## Mus musculus Pyruvate kinase PKM (Pkm) (entries 1 to 261 of 785)

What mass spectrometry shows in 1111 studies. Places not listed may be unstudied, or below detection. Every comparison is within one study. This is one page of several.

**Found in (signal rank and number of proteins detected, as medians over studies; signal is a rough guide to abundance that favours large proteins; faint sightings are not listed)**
- N9 microglia  no. 1 of 6300 (1 study)
- RAW264.7 cells (Mus musculus with Streptococcus suis)  no. 2 of 2800 (1 study)
- MH22a cells  no. 3 of 6300 (1 study)
- midbrain  no. 3 of 5100 (1 study)
- retinal progenitor cells  no. 3 of 4700 (1 study)
- C2C12 myoblasts  no. 2 of 1700 (1 study)
- PMJ2-R cells  no. 1 of 370 (1 study)
- cancer-associated fibroblasts  no. 4 of 5500 (1 study)
- RAW264.7 cells  no. 4 of 4900 (5 studies, 1 to 64)
- NCU10K cells  no. 4 of 3600 (1 study)
- iKras PDAC cells  no. 5 of 5100 (1 study)
- Th17 cells  no. 5 of 4600 (2 studies, 4 to 6)
- immortalized bone marrow-derived macrophages  no. 5 of 4400 (5 studies, 1 to 12)
- B16 cells  no. 6 of 5600 (1 study)
- C2C12 cells  no. 6 of 4900 (3 studies, 3 to 8)
- IMG microglial cells  no. 8 of 7700 (2 studies, 1 to 15)
- immortalized macrophages  no. 6 of 3400 (2 studies, 3 to 8)
- lymph node T cells  no. 8 of 7000 (1 study)
- neocortex  no. 7 of 5100 (1 study)
- activated splenocytes  no. 7 of 5000 (1 study)
- pericytes  no. 7 of 5000 (1 study)
- tenocytes  no. 8 of 6200 (1 study)
- BV-2 cells  no. 8 of 6000 (5 studies, 2 to 25)
- somites  no. 9 of 7500 (1 study)
- B16-F10 cells  no. 9 of 7400 (1 study)
- LM3 cells  no. 8 of 5800 (1 study)
- CLU177 cells  no. 7 of 4100 (1 study)
- bEnd.3 cells  no. 8 of 5300 (2 studies, 3 to 13)
- Pfa1 cells  no. 7 of 4100 (1 study)
- spermatogonia  no. 8 of 5900 (2 studies, 5 to 12)
- cytotoxic T cells  no. 9 of 6600 (5 studies, 8 to 13)
- gastruloids  no. 8 of 5000 (1 study)
- head  no. 9 of 5800 (1 study)
- bone marrow-derived dendritic cells (Mus musculus with Murine coronavirus)  no. 6 of 2600 (1 study)
- AML cells  no. 9 of 5600 (1 study)
- spinal cord macrophages  no. 11 of 8400 (1 study)
- nucleus pulposus  no. 8 of 4300 (1 study)
- neural retina  no. 10 of 6200 (2 studies, 4 to 16)
- anterior presomitic mesoderm  no. 11 of 7500 (1 study)
- posterior presomitic mesoderm  no. 11 of 7400 (1 study)
- Ba/F3 cells  no. 9 of 4900 (3 studies, 6 to 9)
- cardiac endothelial cells  no. 6 of 2100 (1 study)
- cultured microglia  no. 11 of 7000 (1 study)
- preosteoclasts  no. 10 of 5600 (1 study)
- rectus femoris muscle  no. 7 of 2700 (1 study)
- LLC cells  no. 10 of 5500 (1 study)
- TtT/GF cells  no. 6 of 2000 (1 study)
- retina  no. 8 of 3000 (16 studies, middle half 4 to 15)
- Th2 cells  no. 12 of 7200 (2 studies, 3 to 20)
- spinal cord neural stem cells  no. 10 of 5400 (1 study)
- MEF cells  no. 10 of 5100 (1 study)
- γδT17 cells  no. 11 of 6100 (1 study)
- activated CD4+ T cells  no. 10 of 4600 (2 studies, 7 to 13)
- pulmonary artery smooth muscle cells  no. 7 of 2200 (1 study)
- lymph node fibroblastic reticular cells  no. 8 of 2800 (1 study)
- CGR8 cells  no. 12 of 6000 (1 study)
- lung tumor-derived cells  no. 7 of 1800 (1 study)
- EpH4 cells  no. 7 of 1800 (1 study)
- thalamus  no. 12 of 5200 (2 studies, 11 to 13)
- T-cell blasts  no. 11 of 4100 (1 study)
- prefrontal cortex  no. 13 of 5600 (4 studies, 8 to 31)
- ventral tegmental area  no. 10 of 3200 (1 study)
- embryo  no. 13 of 5400 (2 studies, 5 to 21)
- cone photoreceptors  no. 6 of 1100 (1 study)
- mini-oocytes  no. 14 of 6000 (1 study)
- KPK cells  no. 11 of 3700 (1 study)
- MutuDC cells  no. 15 of 6400 (1 study)
- BMA3.1A7 cells  no. 14 of 5500 (1 study)
- pluripotent stem cells  no. 16 of 7000 (1 study)
- blood progenitor cells  no. 18 of 8300 (1 study)
- MPC3 cells  no. 10 of 2500 (1 study)
- neural stem cells  no. 12 of 3600 (4 studies, 4 to 36)
- NIH-3T3 cells  no. 13 of 4100 (10 studies, middle half 8 to 17)
- ML-1 cells  no. 17 of 7000 (1 study)
- AML12 cells  no. 13 of 4100 (3 studies, 9 to 17)
- embryonic cerebral cortex  no. 16 of 6200 (2 studies, 13 to 19)
- osteoclasts  no. 12 of 3400 (1 study)
- neural progenitor cells  no. 10 of 2400 (3 studies, 8 to 21)
- cortico-hippocampal neurons  no. 13 of 3800 (1 study)
- lung fibroblasts  no. 18 of 7100 (1 study)
- bone marrow-derived macrophages  no. 13 of 3600 (13 studies, middle half 5 to 16)
- cortex  no. 11 of 2500 (5 studies, 9 to 59)
- embryonic stem cells  no. 16 of 5000 (25 studies, middle half 11 to 24)
- lung tumor  no. 16 of 5000 (2 studies, 10 to 23)
- J774A.1 cells  no. 14 of 3200 (2 studies, 10 to 17)
- CD4+ T cells  no. 19 of 6100 (9 studies, middle half 15 to 26)
- medial prefrontal cortex  no. 12 of 2400 (1 study)
- E0771 cells  no. 19 of 6000 (1 study)
- muscle satellite cells  no. 13 of 2700 (1 study)
- embryonic fibroblasts  no. 18 of 4800 (26 studies, middle half 10 to 27)
- activated T cells  no. 12 of 2300 (1 study)
- forebrain  no. 18 of 4700 (2 studies, 12 to 23)
- embryo head  no. 22 of 7400 (1 study)
- bone marrow neutrophils  no. 16 of 3700 (4 studies, 9 to 38)
- olfactory bulb  no. 16 of 3600 (3 studies, 6 to 54)
- bone marrow monocytes  no. 17 of 4100 (1 study)
- intestinal organoids  no. 18 of 4600 (3 studies, 16 to 36)
- lung adenocarcinoma cells  no. 20 of 5500 (1 study)
- germinal vesicle oocytes  no. 16 of 3800 (2 studies, 13 to 20)
- bone marrow-derived dendritic cells  no. 14 of 2900 (2 studies, 12 to 17)
- brain  no. 18 of 4400 (47 studies, middle half 14 to 30)
- lung neutrophils  no. 18 of 4000 (2 studies, 11 to 24)
- cardiac outflow tract  no. 22 of 6200 (1 study)
- CD8+ T cells  no. 23 of 6500 (15 studies, middle half 13 to 33)
- MIN6 cells  no. 22 of 5600 (2 studies, 13 to 30)
- medial forebrain bundle  no. 11 of 1500 (1 study)
- neuroblastoma tumor  no. 26 of 8200 (2 studies, 23 to 29)
- paw skin  no. 24 of 6900 (2 studies, 15 to 33)
- hippocampus  no. 18 of 4000 (50 studies, middle half 12 to 31)
- striatum  no. 20 of 4700 (11 studies, middle half 16 to 24)
- Hoxb8-FL cells  no. 15 of 2600 (1 study)
- pancreatic cancer cells  no. 25 of 7100 (1 study)
- liver sinusoidal endothelial cells  no. 24 of 6500 (1 study)
- microglia  no. 23 of 5600 (10 studies, middle half 18 to 56)
- hypothalamus  no. 18 of 3600 (10 studies, middle half 14 to 26)
- blood myeloid cells  no. 24 of 6000 (1 study)
- full-grown oocytes  no. 18 of 3200 (2 studies, 13 to 22)
- tail tendon  no. 15 of 2300 (1 study)
- 3T3-L1 adipocytes  no. 17 of 3000 (1 study)
- ventral mesencephalon  no. 12 of 1500 (1 study)
- corpus callosum  no. 22 of 5100 (2 studies, 14 to 31)
- submandibular gland  no. 20 of 3900 (1 study)
- bone marrow-derived macrophages (Mus musculus with Mycobacterium avium)  no. 15 of 2100 (1 study)
- natural killer cells  no. 22 of 4600 (2 studies, 12 to 32)
- nucleus accumbens  no. 14 of 1700 (4 studies, 9 to 18)
- GT1-7 cells  no. 20 of 3700 (1 study)
- distal colon  no. 26 of 6000 (1 study)
- primary myoblasts  no. 24 of 5000 (2 studies, 11 to 37)
- muscle  no. 20 of 3500 (3 studies, 16 to 23)
- thymus  no. 30 of 7800 (3 studies, 12 to 34)
- diaphragm  no. 27 of 6100 (1 study)
- cerebral cortex  no. 23 of 4400 (16 studies, middle half 16 to 40)
- dentate gyrus  no. 22 of 3800 (2 studies, 12 to 31)
- fibroblasts  no. 28 of 6400 (2 studies, 24 to 32)
- macrophages  no. 26 of 5500 (2 studies, 21 to 32)
- quadriceps muscle  no. 20 of 3100 (3 studies, 12 to 25)
- liver endothelial cells  no. 23 of 4100 (1 study)
- pancreatic islets  no. 27 of 5500 (7 studies, 9 to 76)
- colon (Mus musculus with Citrobacter rodentium)  no. 25 of 4700 (1 study)
- caudate putamen  no. 14 of 1500 (1 study)
- skin fibroblasts  no. 27 of 5400 (1 study)
- rod photoreceptors  no. 12 of 1100 (1 study)
- spinal cord stem cell cultures  no. 26 of 4900 (1 study)
- fetal liver HSPCs  no. 23 of 3800 (1 study)
- Y1 cells  no. 22 of 3400 (1 study)
- 8-cell embryo  no. 16 of 1900 (4 studies, 13 to 30)
- triceps brachii muscle  no. 17 of 2000 (1 study)
- hematopoietic progenitor cells  no. 31 of 6600 (1 study)
- suprachiasmatic nucleus  no. 15 of 1500 (1 study)
- gastrocnemius muscle  no. 18 of 2300 (8 studies, middle half 12 to 23)
- NSC-34 cells  no. 31 of 6300 (1 study)
- Hoxb8-derived macrophages  no. 28 of 5100 (2 studies, 8 to 48)
- activated B cells  no. 34 of 7800 (2 studies, 32 to 37)
- small cell lung cancer cells  no. 30 of 5700 (1 study)
- lens  no. 22 of 3100 (2 studies)
- naive CD4+ T cells  no. 24 of 3500 (4 studies, 17 to 30)
- forearm bone  no. 32 of 6400 (1 study)
- proximal colon  no. 31 of 5900 (1 study)
- MC3T3 cells  no. 9 of 480 (1 study)
- 4-cell embryo  no. 17 of 1700 (4 studies, 14 to 30)
- skeletal muscle  no. 22 of 3000 (18 studies, middle half 13 to 32)
- 2-cell embryo  no. 18 of 1800 (2 studies, 15 to 21)
- stomach  no. 37 of 7700 (3 studies, 35 to 66)
- myeloid-derived suppressor cells  no. 8 of 340 (1 study)
- Pfa1 embryonic fibroblasts  no. 19 of 1900 (1 study)
- pelvis  no. 34 of 6100 (1 study)
- calvaria  no. 30 of 4600 (1 study)
- 1-cell embryo  no. 20 of 2000 (2 studies, 19 to 21)
- oocytes and preimplantation embryos  no. 23 of 2600 (1 study)
- leukemia stem cells  no. 36 of 6100 (2 studies, 29 to 42)
- cortical neurons (Mus musculus with West Nile virus)  no. 32 of 4800 (1 study)
- motor cortex  no. 21 of 2100 (1 study)
- Purkinje cells  no. 24 of 2600 (1 study)
- abscess interface (Mus musculus with Staphylococcus aureus)  no. 22 of 2200 (1 study)
- dorsal root ganglion  no. 42 of 7900 (3 studies, 34 to 63)
- lens fiber cells  no. 23 of 2300 (1 study)
- RIL-175 cells  no. 21 of 1900 (1 study)
- lineage-negative bone marrow cells  no. 31 of 4000 (1 study)
- embryonic heart ventricle  no. 11 of 500 (1 study)
- metaphase II oocytes  no. 20 of 1600 (1 study)
- muscle stem cells  no. 38 of 5900 (2 studies, 18 to 58)
- T cells  no. 36 of 5100 (4 studies, 14 to 97)
- testis  no. 36 of 5200 (9 studies, middle half 19 to 42)
- induced regulatory T cells  no. 31 of 3800 (1 study)
- morula  no. 25 of 2400 (4 studies, 16 to 45)
- sciatic nerve  no. 38 of 5500 (6 studies, 14 to 560)
- cerebellum  no. 30 of 3400 (13 studies, middle half 24 to 58)
- kidney abscess (Mus musculus with Staphylococcus aureus)  no. 24 of 2100 (1 study)
- mammary tumor cells  no. 28 of 2800 (2 studies, 1 to 55)
- oocytes  no. 24 of 2000 (8 studies, middle half 22 to 26)
- gonadal white adipocytes  no. 47 of 7600 (1 study)
- hippocampal CA pyramidal cell layer  no. 33 of 3800 (1 study)
- right atrium  no. 40 of 5500 (2 studies, 27 to 53)
- mIMCD-3 cells  no. 38 of 5100 (2 studies, 34 to 43)
- mast cells  no. 44 of 6600 (1 study)
- spinal cord  no. 31 of 3300 (6 studies, 9 to 58)
- calvarial osteoblasts  no. 38 of 4800 (1 study)
- cortical cultures (Mus musculus with Human alphaherpesvirus 1)  no. 35 of 4100 (1 study)
- brainstem  no. 39 of 5000 (2 studies, 23 to 55)
- cecum  no. 36 of 4200 (1 study)
- brain endothelial cells  no. 31 of 3100 (7 studies, 10 to 110)
- spleen B cells  no. 43 of 5900 (2 studies, 36 to 50)
- naive CD8+ T cells  no. 39 of 4700 (2 studies, 37 to 41)
- primary neurons  no. 40 of 5000 (2 studies, 32 to 49)
- cortical thymic epithelial cells  no. 31 of 2900 (1 study)
- mixed forebrain culture  no. 33 of 3300 (1 study)
- jejunum  no. 39 of 4500 (4 studies, 9 to 94)
- splenic CD4+ T cells  no. 24 of 1700 (1 study)
- cultured hippocampal neurons  no. 39 of 4400 (1 study)
- dentate gyrus granule cell layer  no. 36 of 3700 (1 study)
- large intestine  no. 51 of 7300 (1 study)
- pancreatic epithelial cells  no. 44 of 5400 (1 study)
- kidney medullary cells  no. 39 of 4200 (1 study)
- hepatocellular carcinoma tumor  no. 20 of 1100 (1 study)
- spleen T cells  no. 35 of 3300 (1 study)
- ovary  no. 50 of 6900 (2 studies, 35 to 66)
- brown adipose tissue  no. 40 of 4300 (11 studies, middle half 23 to 44)
- cochlea  no. 22 of 1300 (1 study)
- pancreatic cancer organoids  no. 44 of 5100 (1 study)
- granulosa cells  no. 35 of 3200 (1 study)
- astrocytes  no. 52 of 6800 (2 studies, 36 to 67)
- kidney glomerulus  no. 59 of 8800 (1 study)
- dendritic cells  no. 15 of 560 (1 study)
- tibialis anterior muscle  no. 28 of 1900 (4 studies, 18 to 37)
- Hoxb8-derived neutrophils  no. 40 of 3900 (1 study)
- hepatoma cells  no. 60 of 8600 (1 study)
- late 2-cell embryo  no. 47 of 5200 (2 studies, 32 to 62)
- left atrium  no. 48 of 5300 (2 studies, 32 to 63)
- B cells  no. 51 of 6000 (3 studies, 26 to 62)
- bone marrow  no. 34 of 2600 (5 studies, 21 to 44)
- small intestine  no. 48 of 5200 (3 studies, 19 to 66)
- ear dermis  no. 30 of 2000 (1 study)
- MII oocytes  no. 42 of 3800 (4 studies, 14 to 82)
- hippocampal slice culture  no. 29 of 1800 (1 study)
- Renca cells  no. 21 of 920 (1 study)
- sublingual gland  no. 43 of 3900 (1 study)
- subcutaneous adipose tissue  no. 56 of 6200 (2 studies, 18 to 93)
- frontal cortex  no. 46 of 4200 (3 studies, 19 to 72)
- adipose tissue  no. 57 of 6500 (1 study)
- peritoneal macrophages  no. 59 of 6800 (1 study)
- colon  no. 42 of 3400 (11 studies, middle half 36 to 74)
- colonic mucus  no. 28 of 1500 (1 study)
- late 1-cell embryo  no. 52 of 5200 (2 studies, 32 to 73)
- bone marrow pro/pre-B cells  no. 47 of 4200 (1 study)
- left ventricle  no. 51 of 4600 (7 studies, 19 to 89)
- hematopoietic stem cells  no. 30 of 1500 (3 studies, 23 to 65)
- peritoneal exudate cells  no. 53 of 4700 (1 study)
- thoracic aorta  no. 51 of 4400 (2 studies, 28 to 74)
- J774A.1 macrophages  no. 8 of 98 (1 study)
- J774A.1 cells (Mus musculus with Mycobacterium smegmatis)  no. 17 of 430 (1 study)
- cortical projection neurons  no. 31 of 1400 (1 study)
- podocytes  no. 61 of 5500 (2 studies, 46 to 76)
- intestine  no. 64 of 6000 (4 studies, 26 to 480)
- subcutaneous white adipose tissue  no. 65 of 6100 (3 studies, 33 to 98)
- forepaw  no. 50 of 3500 (1 study)
- cortical cultures  no. 44 of 2700 (2 studies, 28 to 60)
- kidney (Mus musculus with Mouse kidney parvovirus)  no. 39 of 2100 (1 study)
- splenic marginal zone B cells  no. 60 of 4900 (1 study)
- blastocyst  no. 56 of 4200 (5 studies, 25 to 110)
- aortic root  no. 43 of 2400 (1 study)
- marginal zone B cells  no. 61 of 4900 (1 study)